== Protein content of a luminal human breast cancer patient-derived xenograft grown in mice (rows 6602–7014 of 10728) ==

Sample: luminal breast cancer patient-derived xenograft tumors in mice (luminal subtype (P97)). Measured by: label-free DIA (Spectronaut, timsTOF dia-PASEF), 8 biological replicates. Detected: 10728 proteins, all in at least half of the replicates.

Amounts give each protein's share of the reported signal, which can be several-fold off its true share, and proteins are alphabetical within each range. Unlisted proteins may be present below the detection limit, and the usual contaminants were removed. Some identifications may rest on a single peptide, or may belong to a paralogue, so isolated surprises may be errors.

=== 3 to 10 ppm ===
AAR2 (Protein AAR2 homolog) from Homo sapiens; ABCB10 (ATP-binding cassette sub-family B member 10, mitochondrial) from Homo sapiens; ABCG1 (ATP-binding cassette sub-family G member 1) from Homo sapiens; ABHD6 (Monoacylglycerol lipase ABHD6) from Homo sapiens; ABL2 (Tyrosine-protein kinase ABL2) from Homo sapiens; Acin1 (Apoptotic chromatin condensation inducer in the nucleus) from Mus musculus; ACTR5 (Actin-related protein 5) from Homo sapiens; ADGRL1 (Adhesion G protein-coupled receptor L1) from Homo sapiens; Adissp (Adipose-secreted signaling protein) from Mus musculus; AFAP1 (Actin filament-associated protein 1) from Homo sapiens; AGT (Angiotensinogen) from Homo sapiens; Alad (Delta-aminolevulinic acid dehydratase) from Mus musculus; ALAS1 (5-aminolevulinate synthase, non-specific, mitochondrial) from Homo sapiens; ALKBH2 (DNA oxidative demethylase ALKBH2) from Homo sapiens; AMFR (E3 ubiquitin-protein ligase AMFR) from Homo sapiens; Amy1 (Alpha-amylase 1) from Mus musculus; Anks1a (Ankyrin repeat and SAM domain-containing protein 1A) from Mus musculus; ANLN (Anillin) from Homo sapiens; ARHGEF10L (Rho guanine nucleotide exchange factor 10-like protein) from Homo sapiens.
ARHGEF11 (Rho guanine nucleotide exchange factor 11) from Homo sapiens; ARHGEF5 (Rho guanine nucleotide exchange factor 5) from Homo sapiens; ARL6 (ADP-ribosylation factor-like protein 6) from Homo sapiens; Arsa (Arylsulfatase A) from Mus musculus; ASF1B (Histone chaperone ASF1B) from Homo sapiens; ATG2A (Autophagy-related protein 2 homolog A) from Homo sapiens; Atp5if1 (ATPase inhibitor, mitochondrial) from Mus musculus; ATP8B1 (Phospholipid-transporting ATPase IC) from Homo sapiens; AURKA (Aurora kinase A) from Homo sapiens; AURKB (Aurora kinase B) from Homo sapiens; B3GNT2 (N-acetyllactosaminide beta-1,3-N-acetylglucosaminyltransferase 2) from Homo sapiens; BCAR3 (Breast cancer anti-estrogen resistance protein 3) from Homo sapiens; BCL10 (B-cell lymphoma/leukemia 10) from Homo sapiens; BCL2L11 (Bcl-2-like protein 11) from Homo sapiens; BEND3 (BEN domain-containing protein 3) from Homo sapiens; BHLHE40 (Class E basic helix-loop-helix protein 40) from Homo sapiens; Bin2 (Bridging integrator 2) from Mus musculus; BLNK (B-cell linker protein) from Homo sapiens; Bphl (Serine hydrolase BPHL) from Mus musculus.
BRD7 (Bromodomain-containing protein 7) from Homo sapiens; BTBD2 (BTB/POZ domain-containing protein 2) from Homo sapiens; BUB1B (Mitotic checkpoint serine/threonine-protein kinase BUB1 beta) from Homo sapiens; BUD13 (BUD13 homolog) from Homo sapiens; C1rb/C1ra (Complement C1r-B subcomponent) from Mus musculus; C2CD2L (Phospholipid transfer protein C2CD2L) from Homo sapiens; C2orf49 (Ashwin) from Homo sapiens; CADPS2 (Calcium-dependent secretion activator 2) from Homo sapiens; CAMKK2 (Calcium/calmodulin-dependent protein kinase kinase 2) from Homo sapiens; CCDC120 (Coiled-coil domain-containing protein 120) from Homo sapiens; Ccdc134 (Coiled-coil domain-containing protein 134) from Mus musculus; CD99 (CD99 antigen) from Homo sapiens; CDC20 (Cell division cycle protein 20 homolog) from Homo sapiens; Cdc42ep4 (Cdc42 effector protein 4) from Mus musculus; CDIPT (CDP-diacylglycerol--inositol 3-phosphatidyltransferase) from Homo sapiens; Cdk1 (Cyclin-dependent kinase 1) from Mus musculus; CDK5RAP2 (CDK5 regulatory subunit-associated protein 2) from Homo sapiens; Cdk6 (Cyclin-dependent kinase 6) from Mus musculus; CDR2 (Cerebellar degeneration-related protein 2) from Homo sapiens.
CDS2 (Phosphatidate cytidylyltransferase 2) from Homo sapiens; CEP152 (Centrosomal protein of 152 kDa) from Homo sapiens; Cep170 (Centrosomal protein of 170 kDa) from Mus musculus; CEP192 (Centrosomal protein of 192 kDa) from Homo sapiens; CHCHD10 (Coiled-coil-helix-coiled-coil-helix domain-containing protein 10, mitochondrial) from Homo sapiens; CHCHD4 (Mitochondrial intermembrane space import and assembly protein 40) from Homo sapiens; CHEK1 (Serine/threonine-protein kinase Chk1) from Homo sapiens; CHM (Rab proteins geranylgeranyltransferase component A 1) from Homo sapiens; Chmp4b (Charged multivesicular body protein 4b) from Mus musculus; CIAO3 (Cytosolic iron-sulfur assembly component 3) from Homo sapiens; CIZ1 (Cip1-interacting zinc finger protein) from Homo sapiens; CKAP2 (Cytoskeleton-associated protein 2) from Homo sapiens; Clasp2 (CLIP-associating protein 2) from Mus musculus; Colec12 (Collectin-12) from Mus musculus; Commd6 (COMM domain-containing protein 6) from Mus musculus; Commd8 (COMM domain-containing protein 8) from Mus musculus; Comp (Cartilage oligomeric matrix protein) from Mus musculus; COPRS (Coordinator of PRMT5 and differentiation stimulator) from Homo sapiens; COX8A (Cytochrome c oxidase subunit 8A, mitochondrial) from Homo sapiens.
Cpa3 (Mast cell carboxypeptidase A) from Mus musculus; Cpne2 (Copine-2) from Mus musculus; CRISP3 (Cysteine-rich secretory protein 3) from Homo sapiens; Crp (C-reactive protein) from Mus musculus; CRTAP (Cartilage-associated protein) from Homo sapiens; CRTC3 (CREB-regulated transcription coactivator 3) from Homo sapiens; CTDP1 (RNA polymerase II subunit A C-terminal domain phosphatase) from Homo sapiens; Ctps2 (CTP synthase 2) from Mus musculus; CXADR (Coxsackievirus and adenovirus receptor) from Homo sapiens; CYBRD1 (Plasma membrane ascorbate-dependent reductase CYBRD1) from Homo sapiens; Cyfip2 (Cytoplasmic FMR1-interacting protein 2) from Mus musculus; DDB2 (DNA damage-binding protein 2) from Homo sapiens; Ddi2 (Protein DDI1 homolog 2) from Mus musculus; Ddx46 (Probable ATP-dependent RNA helicase DDX46) from Mus musculus; Dennd2d (DENN domain-containing protein 2D) from Mus musculus; DGCR8 (Microprocessor complex subunit DGCR8) from Homo sapiens; Dhrs1 (Dehydrogenase/reductase SDR family member 1) from Mus musculus; DHRS3 (Short-chain dehydrogenase/reductase 3) from Homo sapiens; DHX37 (Probable ATP-dependent RNA helicase DHX37) from Homo sapiens.
DIS3L2 (DIS3-like exonuclease 2) from Homo sapiens; Dnajc10 (DnaJ homolog subfamily C member 10) from Mus musculus; Dnajc28 (DnaJ homolog subfamily C member 28) from Mus musculus; Dnase2 (Deoxyribonuclease-2-alpha) from Mus musculus; Dnmt1 (DNA (cytosine-5)-methyltransferase 1) from Mus musculus; Dok3 (Docking protein 3) from Mus musculus; DSCC1 (Sister chromatid cohesion protein DCC1) from Homo sapiens; DUS1L (tRNA-dihydrouridine(16/17) synthase [NAD(P)(+)]-like) from Homo sapiens; ECT2 (Protein ECT2) from Homo sapiens; EEF1AKMT4 (EEF1A lysine methyltransferase 4) from Homo sapiens; Egfr (Epidermal growth factor receptor) from Mus musculus; EHBP1 (EH domain-binding protein 1) from Homo sapiens; EHD3 (EH domain-containing protein 3) from Homo sapiens; EIF2AK4 (eIF-2-alpha kinase GCN2) from Homo sapiens; Eif2b4 (Translation initiation factor eIF2B subunit delta) from Mus musculus; Eif3c (Eukaryotic translation initiation factor 3 subunit C) from Mus musculus; Eloa (Elongin-A) from Mus musculus; EMILIN1 (EMILIN-1) from Homo sapiens; ENOSF1 (Mitochondrial enolase superfamily member 1) from Homo sapiens.
Eps8 (Epidermal growth factor receptor kinase substrate 8) from Mus musculus; ERAL1 (GTPase Era, mitochondrial) from Homo sapiens; ERCC5 (DNA excision repair protein ERCC-5) from Homo sapiens; Erlec1 (Endoplasmic reticulum lectin 1) from Mus musculus; ERO1B (ERO1-like protein beta) from Homo sapiens; ESS2 (Splicing factor ESS-2 homolog) from Homo sapiens; ETNK2 (Ethanolamine kinase 2) from Homo sapiens; Exosc7 (Exosome complex exonuclease RRP42) from Mus musculus; EXTL2 (Exostosin-like 2) from Homo sapiens; FAM117B (Protein FAM117B) from Homo sapiens; FAR1 (Fatty acyl-CoA reductase 1) from Homo sapiens; FARP2 (FERM, ARHGEF and pleckstrin domain-containing protein 2) from Homo sapiens; Fblim1 (Filamin-binding LIM protein 1) from Mus musculus; Fbxo4 (F-box only protein 4) from Mus musculus; Fbxw8 (F-box/WD repeat-containing protein 8) from Mus musculus; FCF1 (rRNA-processing protein FCF1 homolog) from Homo sapiens; FILIP1L (Filamin A-interacting protein 1-like) from Homo sapiens; FMC1 (Protein FMC1 homolog) from Homo sapiens; FOXP4 (Forkhead box protein P4) from Homo sapiens.
FXYD3 (FXYD domain-containing ion transport regulator 3) from Homo sapiens; Galns (N-acetylgalactosamine-6-sulfatase) from Mus musculus; GALNT1 (Polypeptide N-acetylgalactosaminyltransferase 1) from Homo sapiens; GAS2L1 (GAS2-like protein 1) from Homo sapiens; Gmpr2 (GMP reductase 2) from Mus musculus; GOLGA1 (Golgin subfamily A member 1) from Homo sapiens; Golga2 (Golgin subfamily A member 2) from Mus musculus; Golga3 (Golgin subfamily A member 3) from Mus musculus; GORAB (RAB6-interacting golgin) from Homo sapiens; GRTP1 (Growth hormone-regulated TBC protein 1) from Homo sapiens; Gstt1 (Glutathione S-transferase theta-1) from Mus musculus; GTF2E2 (Transcription initiation factor IIE subunit beta) from Homo sapiens; GTF2H2/GTF2H2C (General transcription factor IIH subunit 2) from Homo sapiens; GUSB (Beta-glucuronidase) from Homo sapiens; HAAO (3-hydroxyanthranilate 3,4-dioxygenase) from Homo sapiens; HAUS3 (HAUS augmin-like complex subunit 3) from Homo sapiens; HAUS6 (HAUS augmin-like complex subunit 6) from Homo sapiens; HDAC10 (Polyamine deacetylase HDAC10) from Homo sapiens; HDAC7 (Histone deacetylase 7) from Homo sapiens.
HECA (Headcase protein homolog) from Homo sapiens; HECTD4 (Probable E3 ubiquitin-protein ligase HECTD4) from Homo sapiens; HERC1 (Probable E3 ubiquitin-protein ligase HERC1) from Homo sapiens; HERC6 (Probable E3 ubiquitin-protein ligase HERC6) from Homo sapiens; Hspa14 (Heat shock 70 kDa protein 14) from Mus musculus; Huwe1 (E3 ubiquitin-protein ligase HUWE1) from Mus musculus; Icam1 (Intercellular adhesion molecule 1) from Mus musculus; ICAM1 (Intercellular adhesion molecule 1) from Homo sapiens; IL18 (Interleukin-18) from Homo sapiens; Inf2 (Inverted formin-2) from Mus musculus; INO80C (INO80 complex subunit C) from Homo sapiens; INSR (Insulin receptor) from Homo sapiens; IP6K1 (Inositol hexakisphosphate kinase 1) from Homo sapiens; IRX2 (Iroquois-class homeodomain protein IRX-2) from Homo sapiens; Itga1 (Integrin alpha-1) from Mus musculus; ITPKB (Inositol-trisphosphate 3-kinase B) from Homo sapiens; KHNYN (Protein KHNYN) from Homo sapiens; KIAA0319L (Dyslexia-associated protein KIAA0319-like protein) from Homo sapiens; KIAA1671 (Uncharacterized protein KIAA1671) from Homo sapiens.
KIF22 (Kinesin-like protein KIF22) from Homo sapiens; KITLG (Kit ligand) from Homo sapiens; KLHL22 (Kelch-like protein 22) from Homo sapiens; Lamb2 (Laminin subunit beta-2) from Mus musculus; LDHD (Probable D-lactate dehydrogenase, mitochondrial) from Homo sapiens; LDLRAP1 (Low density lipoprotein receptor adapter protein 1) from Homo sapiens; LGALS9 (Galectin-9) from Homo sapiens; LIG4 (DNA ligase 4) from Homo sapiens; Limd1 (LIM domain-containing protein 1) from Mus musculus; LIN54 (Protein lin-54 homolog) from Homo sapiens; Lipe (Hormone-sensitive lipase) from Mus musculus; Lman1 (Protein ERGIC-53) from Mus musculus; LMO7 (LIM domain only protein 7) from Homo sapiens; LPCAT3 (Lysophospholipid acyltransferase 5) from Homo sapiens; LRCH4 (Leucine-rich repeat and calponin homology domain-containing protein 4) from Homo sapiens; M6pr (Cation-dependent mannose-6-phosphate receptor) from Mus musculus; MAGI1 (Membrane-associated guanylate kinase, WW and PDZ domain-containing protein 1) from Homo sapiens; MAP1A (Microtubule-associated protein 1A) from Homo sapiens; MAP3K1 (Mitogen-activated protein kinase kinase kinase 1) from Homo sapiens.
MARCKS (Myristoylated alanine-rich C-kinase substrate) from Homo sapiens; Mars1 (Methionine--tRNA ligase, cytoplasmic) from Mus musculus; Mbl1 (Mannose-binding protein A) from Mus musculus; MCL1 (Induced myeloid leukemia cell differentiation protein Mcl-1) from Homo sapiens; Mcm4 (DNA replication licensing factor MCM4) from Mus musculus; Mcpt4 (Mast cell protease 4) from Mus musculus; MED9 (Mediator of RNA polymerase II transcription subunit 9) from Homo sapiens; Mettl13 (eEF1A lysine and N-terminal methyltransferase) from Mus musculus; Mgp (Matrix Gla protein) from Mus musculus; Mgu (Uroporphyrinogen-III synthase) from Homo sapiens; MICOS13 (MICOS complex subunit MIC13) from Homo sapiens; MINDY1 (Ubiquitin carboxyl-terminal hydrolase MINDY-1) from Homo sapiens; Minpp1 (Multiple inositol polyphosphate phosphatase 1) from Mus musculus; MLLT1 (Protein ENL) from Homo sapiens; MLST8 (Target of rapamycin complex subunit LST8) from Homo sapiens; MMADHC (Cobalamin trafficking protein CblD) from Homo sapiens; MMP15 (Matrix metalloproteinase-15) from Homo sapiens; Mmp9 (Matrix metalloproteinase-9) from Mus musculus; MPDU1 (Mannose-P-dolichol utilization defect 1 protein) from Homo sapiens.
MRPL33 (Large ribosomal subunit protein bL33m) from Homo sapiens; Mrps18a (Large ribosomal subunit protein mL66) from Mus musculus; MRTFA (Myocardin-related transcription factor A) from Homo sapiens; Mrtfb (Myocardin-related transcription factor B) from Mus musculus; MST1R (Macrophage-stimulating protein receptor) from Homo sapiens; MUC5B (Mucin-5B) from Homo sapiens; Myh14 (Myosin-14) from Mus musculus; Myoz1 (Myozenin-1) from Mus musculus; N4BP1 (NEDD4-binding protein 1) from Homo sapiens; NCBP2AS2 (Protein NCBP2AS2) from Homo sapiens; NCOA3 (Nuclear receptor coactivator 3) from Homo sapiens; NDOR1 (NADPH-dependent diflavin oxidoreductase 1) from Homo sapiens; NECAP1 (Adaptin ear-binding coat-associated protein 1) from Homo sapiens; Nherf1 (Na(+)/H(+) exchange regulatory cofactor NHE-RF1) from Mus musculus; NHSL2 (NHS-like protein 2) from Homo sapiens; Nipsnap2 (Protein NipSnap homolog 2) from Mus musculus; NME2P1 (Putative nucleoside diphosphate kinase) from Homo sapiens; NMNAT3 (Nicotinamide/nicotinic acid mononucleotide adenylyltransferase 3) from Homo sapiens; NOSTRIN (Nostrin) from Homo sapiens.
Nt5c3a (Cytosolic 5'-nucleotidase 3A) from Mus musculus; Nt5c3b (7-methylguanosine phosphate-specific 5'-nucleotidase) from Mus musculus; NT5C3B (7-methylguanosine phosphate-specific 5'-nucleotidase) from Homo sapiens; NUDT14 (Uridine diphosphate glucose pyrophosphatase NUDT14) from Homo sapiens; Nup160 (Nuclear pore complex protein Nup160) from Mus musculus; Nup58 (Nucleoporin p58/p45) from Mus musculus; OAF (Out at first protein homolog) from Homo sapiens; OGFOD2 (2-oxoglutarate and iron-dependent oxygenase domain-containing protein 2) from Homo sapiens; Olfml2b (Olfactomedin-like protein 2B) from Mus musculus; Olfml3 (Olfactomedin-like protein 3) from Mus musculus; ORM1 (Alpha-1-acid glycoprotein 1) from Homo sapiens; PACS1 (Phosphofurin acidic cluster sorting protein 1) from Homo sapiens; Pald1 (Paladin) from Mus musculus; PANK2 (Pantothenate kinase 2, mitochondrial) from Homo sapiens; PAQR3 (Progestin and adipoQ receptor family member 3) from Homo sapiens; PARP2 (Poly [ADP-ribose] polymerase 2) from Homo sapiens; Pbdc1 (Protein PBDC1) from Mus musculus; Pcyt1a (Choline-phosphate cytidylyltransferase A) from Mus musculus; PDCD2L (Programmed cell death protein 2-like) from Homo sapiens.
Pdlim3 (PDZ and LIM domain protein 3) from Mus musculus; Pfdn2 (Prefoldin subunit 2) from Mus musculus; PHC2 (Polyhomeotic-like protein 2) from Homo sapiens; PHF2 (Lysine-specific demethylase PHF2) from Homo sapiens; Phf21a (PHD finger protein 21A) from Mus musculus; PHYKPL (5-phosphohydroxy-L-lysine phospho-lyase) from Homo sapiens; PIK3C2B (Phosphatidylinositol 4-phosphate 3-kinase C2 domain-containing subunit beta) from Homo sapiens; PISD (Phosphatidylserine decarboxylase proenzyme, mitochondrial) from Homo sapiens; PKMYT1 (Membrane-associated tyrosine- and threonine-specific cdc2-inhibitory kinase) from Homo sapiens; Pla2g15 (Lysosomal phospholipase A and acyltransferase) from Mus musculus; Plekhf2 (Pleckstrin homology domain-containing family F member 2) from Mus musculus; PLK1 (Serine/threonine-protein kinase PLK1) from Homo sapiens; PLPP6 (Polyisoprenoid diphosphate/phosphate phosphohydrolase PLPP6) from Homo sapiens; PODXL (Podocalyxin) from Homo sapiens; POLA1 (DNA polymerase alpha catalytic subunit) from Homo sapiens; Polr2e (DNA-directed RNA polymerases I, II, and III subunit RPABC1) from Mus musculus; Pon2 (Serum paraoxonase/arylesterase 2) from Mus musculus; PPDPF (Pancreatic progenitor cell differentiation and proliferation factor) from Homo sapiens; PPP1R1A (Protein phosphatase 1 regulatory subunit 1A) from Homo sapiens.
PRKAR2B (cAMP-dependent protein kinase type II-beta regulatory subunit) from Homo sapiens; PRKD2 (Serine/threonine-protein kinase D2) from Homo sapiens; PRMT7 (Protein arginine N-methyltransferase 7) from Homo sapiens; Prxl2b (Prostamide/prostaglandin F synthase) from Mus musculus; PSEN1 (Presenilin-1) from Homo sapiens; PSME3IP1 (PSME3-interacting protein) from Homo sapiens; PTDSS2 (Phosphatidylserine synthase 2) from Homo sapiens; PUS7L (Pseudouridylate synthase PUS7L) from Homo sapiens; PXDN (Peroxidasin homolog) from Homo sapiens; RASSF2 (Ras association domain-containing protein 2) from Homo sapiens; Rbbp9 (Serine hydrolase RBBP9) from Mus musculus; RBMXL1 (RNA binding motif protein, X-linked-like-1) from Homo sapiens; RCOR2 (REST corepressor 2) from Homo sapiens; RDH16 (Retinol dehydrogenase 16) from Homo sapiens; RECQL4 (ATP-dependent DNA helicase Q4) from Homo sapiens; Rgn (Regucalcin) from Mus musculus; Rhot2 (Mitochondrial Rho GTPase 2) from Mus musculus; RICTOR (Rapamycin-insensitive companion of mTOR) from Homo sapiens; RIOK2 (Serine/threonine-protein kinase RIO2) from Homo sapiens.
Riok3 (Serine/threonine-protein kinase RIO3) from Mus musculus; Rnaset2a/Rnaset2b (Ribonuclease T2-A) from Mus musculus; RNF123 (E3 ubiquitin-protein ligase RNF123) from Homo sapiens; Rnf169 (E3 ubiquitin-protein ligase RNF169) from Mus musculus; Rnf31 (E3 ubiquitin-protein ligase RNF31) from Mus musculus; Rnmt (mRNA cap guanine-N(7) methyltransferase) from Mus musculus; ROCK1 (Rho-associated protein kinase 1) from Homo sapiens; Rpa3 (Replication protein A 14 kDa subunit) from Mus musculus; RPUSD3 (Mitochondrial mRNA pseudouridine synthase RPUSD3) from Homo sapiens; RRP36 (Ribosomal RNA processing protein 36 homolog) from Homo sapiens; RSBN1L (Lysine-specific demethylase RSBN1L) from Homo sapiens; Samd9l (Sterile alpha motif domain-containing protein 9-like) from Mus musculus; Sart1 (U4/U6.U5 tri-snRNP-associated protein 1) from Mus musculus; Scamp2 (Secretory carrier-associated membrane protein 2) from Mus musculus; SCRN1 (Secernin-1) from Homo sapiens; SENP1 (Sentrin-specific protease 1) from Homo sapiens; Setd7 (Histone-lysine N-methyltransferase SETD7) from Mus musculus; SGTB (Small glutamine-rich tetratricopeptide repeat-containing protein beta) from Homo sapiens; SH3D19 (SH3 domain-containing protein 19) from Homo sapiens.
Sipa1 (Signal-induced proliferation-associated protein 1) from Mus musculus; SIX4 (Homeobox protein SIX4) from Homo sapiens; SLBP (Histone RNA hairpin-binding protein) from Homo sapiens; SLC11A2 (Natural resistance-associated macrophage protein 2) from Homo sapiens; SLC15A2 (Solute carrier family 15 member 2) from Homo sapiens; SLC25A32 (Solute carrier family 25 member 32) from Homo sapiens; SLC26A6 (Solute carrier family 26 member 6) from Homo sapiens; SLC27A1 (Long-chain fatty acid transport protein 1) from Homo sapiens; SLC27A2 (Long-chain fatty acid transport protein 2) from Homo sapiens; SLC30A5 (Proton-coupled zinc antiporter SLC30A5) from Homo sapiens; SLC35A4 (SLC35A4 upstream open reading frame protein) from Homo sapiens; SLC35B2 (Adenosine 3'-phospho 5'-phosphosulfate transporter 1) from Homo sapiens; SLC35B3 (Adenosine 3'-phospho 5'-phosphosulfate transporter 2) from Homo sapiens; SLC35E2B (Solute carrier family 35 member E2B) from Homo sapiens; Slit3 (Slit homolog 3 protein) from Mus musculus; SLITRK6 (SLIT and NTRK-like protein 6) from Homo sapiens; Smg5 (Nonsense-mediated mRNA decay factor SMG5) from Mus musculus; SMIM19 (Small integral membrane protein 19) from Homo sapiens; Smtn (Smoothelin) from Mus musculus.
Snap29 (Synaptosomal-associated protein 29) from Mus musculus; Snca (Alpha-synuclein) from Mus musculus; Snx17 (Sorting nexin-17) from Mus musculus; SNX21 (Sorting nexin-21) from Homo sapiens; Snx7 (Sorting nexin-7) from Mus musculus; SPAG1 (Sperm-associated antigen 1) from Homo sapiens; SPC24 (Kinetochore protein Spc24) from Homo sapiens; SPC25 (Kinetochore protein Spc25) from Homo sapiens; SPG11 (Spatacsin) from Homo sapiens; Sra1 (Steroid receptor RNA activator 1) from Mus musculus; STAT5A (Signal transducer and activator of transcription 5A) from Homo sapiens; STING1 (Stimulator of interferon genes protein) from Homo sapiens; Ston1 (Stonin-1) from Mus musculus; Strn3 (Striatin-3) from Mus musculus; SULT2B1 (Sulfotransferase 2B1) from Homo sapiens; Sun2 (SUN domain-containing protein 2) from Mus musculus; Svil (Supervillin) from Mus musculus; Syap1 (Synapse-associated protein 1) from Mus musculus; SZRD1 (SUZ RNA-binding domain-containing) from Homo sapiens.
TAF8 (Transcription initiation factor TFIID subunit 8) from Homo sapiens; TAF9B (Transcription initiation factor TFIID subunit 9B) from Homo sapiens; Tapbp (Tapasin) from Mus musculus; TASOR2 (Protein TASOR 2) from Homo sapiens; TAX1BP1 (Tax1-binding protein 1) from Homo sapiens; Tbc1d23 (TBC1 domain family member 23) from Mus musculus; TBC1D9 (TBC1 domain family member 9) from Homo sapiens; TCF25 (Ribosome quality control complex subunit TCF25) from Homo sapiens; Tecr (Very-long-chain enoyl-CoA reductase) from Mus musculus; TECTA (Alpha-tectorin) from Homo sapiens; TERF2IP (Telomeric repeat-binding factor 2-interacting protein 1) from Homo sapiens; TEX2 (Testis-expressed protein 2) from Homo sapiens; TFAP4 (Transcription factor AP-4) from Homo sapiens; Thumpd1 (THUMP domain-containing protein 1) from Mus musculus; TLK2 (Serine/threonine-protein kinase tousled-like 2) from Homo sapiens; TMC4 (Voltage-gated chloride channel TMC4) from Homo sapiens; TMEM131 (Transmembrane protein 131) from Homo sapiens; TMEM184C (Transmembrane protein 184C) from Homo sapiens; TMEM79 (Transmembrane protein 79) from Homo sapiens.
Tmem87a (Transmembrane protein 87A) from Mus musculus; TMUB1 (Transmembrane and ubiquitin-like domain-containing protein 1) from Homo sapiens; TNFAIP2 (Tumor necrosis factor alpha-induced protein 2) from Homo sapiens; Tnfaip8l2 (Tumor necrosis factor alpha-induced protein 8-like protein 2) from Mus musculus; TNIP1 (TNFAIP3-interacting protein 1) from Homo sapiens; Tns3 (Tensin-3) from Mus musculus; TNXB (Tenascin-X) from Homo sapiens; TRABD (TraB domain-containing protein) from Homo sapiens; TRADD (Tumor necrosis factor receptor type 1-associated DEATH domain protein) from Homo sapiens; TRERF1 (Transcriptional-regulating factor 1) from Homo sapiens; TRIM2 (Tripartite motif-containing protein 2) from Homo sapiens; TRIM24 (Transcription intermediary factor 1-alpha) from Homo sapiens; Trip10 (Cdc42-interacting protein 4) from Mus musculus; TSEN54 (tRNA-splicing endonuclease subunit Sen54) from Homo sapiens; Tsg101 (Tumor susceptibility gene 101 protein) from Mus musculus; Tsr2 (Pre-rRNA-processing protein TSR2 homolog) from Mus musculus; TTC27 (Tetratricopeptide repeat protein 27) from Homo sapiens; TTI1 (TELO2-interacting protein 1 homolog) from Homo sapiens; TTI2 (TELO2-interacting protein 2) from Homo sapiens.
TUSC1 (Tumor suppressor candidate gene 1 protein) from Homo sapiens; TUT7 (Terminal uridylyltransferase 7) from Homo sapiens; Txndc9 (Thioredoxin domain-containing protein 9) from Mus musculus; Uaca (Uveal autoantigen with coiled-coil domains and ankyrin repeats) from Mus musculus; Ube4b (Ubiquitin conjugation factor E4 B) from Mus musculus; Ubr4 (E3 ubiquitin-protein ligase UBR4) from Mus musculus; UCKL1 (Uridine-cytidine kinase-like 1) from Homo sapiens; UQCC6 (Ubiquinol-cytochrome c reductase complex assembly factor 6) from Homo sapiens; UQCRH (Cytochrome b-c1 complex subunit 6, mitochondrial) from Homo sapiens; Usp4 (Ubiquitin carboxyl-terminal hydrolase 4) from Mus musculus; UVRAG (UV radiation resistance-associated gene protein) from Homo sapiens; VEZT (Vezatin) from Homo sapiens; VMA12 (Vacuolar ATPase assembly protein VMA12) from Homo sapiens; VMA22 (Vacuolar ATPase assembly protein VMA22) from Homo sapiens; Vps16 (Vacuolar protein sorting-associated protein 16 homolog) from Mus musculus; VRK2 (Serine/threonine-protein kinase VRK2) from Homo sapiens; Vti1b (Vesicle transport through interaction with t-SNAREs homolog 1B) from Mus musculus; WASF1 (Actin-binding protein WASF1) from Homo sapiens; Washc2 (WASH complex subunit 2) from Mus musculus.
Wdr18 (WD repeat-containing protein 18) from Mus musculus; WDR20 (WD repeat-containing protein 20) from Homo sapiens; WDR59 (GATOR2 complex protein WDR59) from Homo sapiens; WWP1 (NEDD4-like E3 ubiquitin-protein ligase WWP1) from Homo sapiens; XBP1 (X-box-binding protein 1) from Homo sapiens; ZBTB21 (Zinc finger and BTB domain-containing protein 21) from Homo sapiens; ZDHHC6 (Palmitoyltransferase ZDHHC6) from Homo sapiens; ZHX3 (Zinc fingers and homeoboxes protein 3) from Homo sapiens; ZKSCAN1 (Zinc finger protein with KRAB and SCAN domains 1) from Homo sapiens; ZMAT4 (Zinc finger matrin-type protein 4) from Homo sapiens; ZMIZ1 (Zinc finger MIZ domain-containing protein 1) from Homo sapiens; ZMYM4 (Zinc finger MYM-type protein 4) from Homo sapiens; ZNF316 (Zinc finger protein 316) from Homo sapiens; ZNHIT6 (Box C/D snoRNA protein 1) from Homo sapiens.